ATP-binding cassette (ABC) superfamily protein (FTN_1405) in Francisella tularensis

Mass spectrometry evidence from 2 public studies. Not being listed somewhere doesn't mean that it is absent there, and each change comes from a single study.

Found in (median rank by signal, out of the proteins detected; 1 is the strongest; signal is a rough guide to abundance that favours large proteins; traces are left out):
  cultured cells; no. 490 of 1300 (1 study)

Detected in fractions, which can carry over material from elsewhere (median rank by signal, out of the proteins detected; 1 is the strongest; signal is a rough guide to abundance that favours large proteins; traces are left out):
  cultured cells, membranes; no. 110 of 1100 (1 study)

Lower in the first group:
  lpxD1 null mutant vs wild type, both at 21 °C, in membrane-enriched fraction of Francisella tularensis subsp. novicida U112 cultures: 1.6x (n=3)